yhcN (Probable spore germination lipoprotein YhcN), Bacillus subtilis [P54598]

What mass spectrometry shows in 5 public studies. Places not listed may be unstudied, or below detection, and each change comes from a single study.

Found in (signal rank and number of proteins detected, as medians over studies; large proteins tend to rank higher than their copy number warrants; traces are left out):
spores and germinating cells | no. 11 of 1500 (1 study)
spores | no. 150 of 1300 (1 study)
endospores | no. 51 of 140 (1 study)

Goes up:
pellicle biofilm of Bacillus subtilis NCIB 3610; 20 h vs 8 h of biofilm growth: 24× (n=3)
pellicle biofilm of Bacillus subtilis NCIB 3610; 32 h vs 8 h of biofilm growth: 18× (n=3)

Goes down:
Bacillus subtilis cultures grown in LB medium at 37 °C; ymcA deletion vs wild type, before heat shock: quantified only in WT 0 min (n=3)
spores of Bacillus subtilis strain PS533; moderate high-pressure superdormant spores vs initial dormant spores: 2.4× (n=4)